== CG4266, isoform A (CG4266) in Drosophila melanogaster [A8DYK5] ==

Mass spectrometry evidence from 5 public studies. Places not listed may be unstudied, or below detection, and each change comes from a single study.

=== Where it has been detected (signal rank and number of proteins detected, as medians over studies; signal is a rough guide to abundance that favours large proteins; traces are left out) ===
S2R+ cells [#2400 of 4200 (1 study)]
head [#3400 of 5800 (2 studies, 3000 to 3800)]

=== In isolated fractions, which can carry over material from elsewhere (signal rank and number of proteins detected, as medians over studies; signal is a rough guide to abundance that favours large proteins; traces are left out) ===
embryo, nucleus [#960 of 3600 (1 study)]

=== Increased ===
Fl(2)d knockdown vs lacZ control knockdown — Drosophila S2R+ cells — 1.6-fold (n=4)

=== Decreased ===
P. entomophila infection (16 h) vs uninfected — dissected guts of adult female Drosophila melanogaster — 1.7-fold (n=5)